Pseudomonas aeruginosa PA14_02450 (Putative NAD(P) transhydrogenase, subunit alpha part 1)

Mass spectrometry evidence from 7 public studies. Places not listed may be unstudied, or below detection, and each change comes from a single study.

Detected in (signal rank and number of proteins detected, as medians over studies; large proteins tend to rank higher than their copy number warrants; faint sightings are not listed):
- pellicle biofilm  rank 720 of 1800 (1 study)
- cultured cells  rank 870 of 2600 (6 studies, 240 to 1300)

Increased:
- Pseudomonas aeruginosa UCBPP-PA14 cells in MOPS minimal medium; nutrient-replete growth vs 48 h nitrogen starvation: 1.8x (n=4)

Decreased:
- Pseudomonas aeruginosa PA14 liquid cultures; 3 h vs 1 h of growth: 1.6x (n=4)